epg-6, Ectopic P granules protein 6, Caenorhabditis elegans

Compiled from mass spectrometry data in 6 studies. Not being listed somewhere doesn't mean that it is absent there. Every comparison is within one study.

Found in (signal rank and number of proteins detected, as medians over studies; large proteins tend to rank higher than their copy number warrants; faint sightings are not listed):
whole organism | no. 3300 of 5300 (1 study)
whole body | no. 3500 of 5700 (2 studies, 3500 to 3600)
whole animal | no. 3700 of 6000 (1 study)

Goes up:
ufd-3 mutant vs wild type — whole Caenorhabditis elegans worms — 2-fold (n=3)
added Sip1 vs no added chaperone — soluble fraction of lysate from non-synchronized hsp-17 deletion Caenorhabditis elegans heated at 37 °C — 3-fold (n=4)
tif-1A RNAi vs control RNAi at adult day 12 — whole adult Caenorhabditis elegans worms fed E. coli HT115 — 2.7-fold (n=5)